**Met-Thr**

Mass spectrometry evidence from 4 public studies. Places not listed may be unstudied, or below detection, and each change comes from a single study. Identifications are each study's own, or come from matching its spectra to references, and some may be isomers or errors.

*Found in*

- cultured cells (Eggerthella lenta)  1 study
- cultured cells (Fusobacterium nucleatum)  1 study
- liver (Homo sapiens)  1 study
- intestinal lumen (Homo sapiens)  1 study
- stool (Homo sapiens)  1 study
- cecal contents (Mus musculus)  1 study
- cecal contents (Mus musculus with Eggerthella lenta)  1 study
- large intestine contents (Mus musculus)  1 study
- large intestine contents (Mus musculus with Eggerthella lenta)  1 study
- small intestine contents (Mus musculus)  1 study
- small intestine contents (Mus musculus with Eggerthella lenta)  1 study

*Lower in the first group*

- 48 h vs 6 h of growth in CHG-R medium, in anaerobic liquid cultures of Eggerthella lenta (cells and medium): 1.6x (n=3)
- 48 h vs 6 h of growth in Mega-R medium, in anaerobic liquid cultures of Eggerthella lenta (cells and medium): 1.6x (n=3)
- 48 h vs 6 h of growth in Mega medium, in anaerobic liquid cultures of Fusobacterium nucleatum (cells and medium): 2.6x (n=3)